## PP_1015 Sugar ABC transporter, periplasmic sugar-binding protein, Pseudomonas putida

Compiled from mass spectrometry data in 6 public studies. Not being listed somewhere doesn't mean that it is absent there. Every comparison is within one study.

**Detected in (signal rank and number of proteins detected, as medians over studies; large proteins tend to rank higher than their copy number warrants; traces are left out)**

* cultured cells — #51 of 1900 (6 studies, 3 to 1300)

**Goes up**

* fleQ deletion vs parent strain, in engineered Pseudomonas putida KT2440 strain 2162 cells: 2.5-fold (n=4)
* evolved strain LSM1 vs parental strain JE3692, both in high sugar mixture medium, in cells of engineered Pseudomonas putida KT2440 strains: 1.8-fold (n=4)

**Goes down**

* acetate vs glucose as carbon source, in Pseudomonas putida KT2440 wild-type strain cultures: 15-fold (n=3)
* glucose with acetate vs glucose alone, in Pseudomonas putida KT2440 wild-type strain cultures: 3.6-fold (n=3)
* 1 g/L isoprenol vs no isoprenol, in Pseudomonas putida KT2440 carrying an empty vector: 1.9-fold (n=4)
* 48 h vs 8 h in deepwell plates, in Pseudomonas putida KT2440 engineered strain 2595: 3.5-fold (n=3)